## Rattus norvegicus St6gal1 Beta-galactoside alpha-2,6-sialyltransferase 1 [P13721]

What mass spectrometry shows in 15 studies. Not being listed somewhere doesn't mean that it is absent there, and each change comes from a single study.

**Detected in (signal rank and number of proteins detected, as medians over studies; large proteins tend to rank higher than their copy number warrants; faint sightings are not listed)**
• submandibular gland: no. 830 of 4700 (1 study)
• liver: no. 1300 of 3500 (10 studies, middle half 1000 to 1400)
• primary hepatocytes: no. 1300 of 2200 (1 study)
• kidney tubules: no. 3700 of 5900 (1 study)
• glomerulus: no. 3900 of 6200 (1 study)

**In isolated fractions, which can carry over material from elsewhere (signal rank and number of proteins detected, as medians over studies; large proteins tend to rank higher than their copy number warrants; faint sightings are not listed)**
• liver, microsomes: no. 690 of 5400 (1 study)

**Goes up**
• 1 day of differentiation vs undifferentiated myoblasts [membrane-enriched fraction of rat L6 myoblast cell line differentiated into myotubes]: 1.6-fold (n=3)
• 3 days of differentiation vs undifferentiated myoblasts [membrane-enriched fraction of rat L6 myoblast cell line differentiated into myotubes]: 1.3-fold (n=3)
• 7-day myotubes vs undifferentiated myoblasts [membrane-enriched fraction of rat L6 myoblast cell line differentiated into myotubes]: 1.5-fold (n=3)

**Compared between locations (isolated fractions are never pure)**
• testis vs liver, both fresh frozen [Rattus norvegicus]: quantified only in liver frozen (n=4)